## RH42 DEAD-box ATP-dependent RNA helicase 42 in Arabidopsis thaliana [Q8H0U8]

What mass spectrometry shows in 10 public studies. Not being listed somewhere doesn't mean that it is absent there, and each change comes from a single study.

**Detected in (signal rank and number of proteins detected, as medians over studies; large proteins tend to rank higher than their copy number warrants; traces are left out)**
embryo; rank 1100 of 1900 (1 study)
seedling; rank 3500 of 6300 (2 studies, 3300 to 3600)
root; rank 4500 of 7800 (2 studies, 4300 to 4600)
whole plant; rank 6400 of 10000 (1 study)

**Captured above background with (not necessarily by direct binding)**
NRPD1-3xFLAG pull-down vs nrpd1-3 mutant without tag [anti-FLAG pull-downs from flowers of Arabidopsis thaliana]: quantified only in NRPD1 WT (n=3)
ACINUS-TurboID vs TurboID-YFP control [streptavidin pull-downs from 10-day-old Arabidopsis thaliana seedlings]: 49-fold (n=3)
PININ-TurboID vs TurboID-YFP control [streptavidin pull-downs from 10-day-old Arabidopsis thaliana seedlings]: 6.5-fold (n=3)
SR45-TurboID vs TurboID-YFP control [streptavidin pull-downs from 10-day-old Arabidopsis thaliana seedlings]: 15-fold (n=3)
RSB-TurboID pull-down vs YFP-TurboID control [streptavidin pull-downs from biotin-treated Arabidopsis thaliana seedlings expressing TurboID fusions]: 25-fold (n=3)

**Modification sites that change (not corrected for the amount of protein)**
S447 phosphorylation (Q8H0U8): phosphite vs phosphate-starved [Arabidopsis thaliana suspension cell cultures]: 3.2-fold lower (n=3)